CNPY2 – Saposin B-type domain-containing protein in Canis lupus

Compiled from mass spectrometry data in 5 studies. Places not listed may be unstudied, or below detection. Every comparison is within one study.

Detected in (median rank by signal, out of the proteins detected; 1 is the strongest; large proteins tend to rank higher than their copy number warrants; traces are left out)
* endothelial colony-forming cells  no. 870 of 7200 (1 study)
* cerebrospinal fluid  no. 390 of 1000 (1 study)
* mammary tumor  no. 640 of 2000 (1 study)
* SI-6 cells (Canis lupus familiaris with Influenza A virus)  no. 920 of 1300 (1 study)

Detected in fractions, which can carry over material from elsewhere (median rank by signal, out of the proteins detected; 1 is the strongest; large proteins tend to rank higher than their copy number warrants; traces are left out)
* cerebrospinal fluid, depleted of abundant proteins  no. 290 of 1100 (1 study)
* ileum, mucus  no. 780 of 3100 (1 study)
* duodenum, mucus  no. 890 of 3300 (1 study)
* distal colon, mucus  no. 960 of 3600 (1 study)
* jejunum, mucus  no. 990 of 3500 (1 study)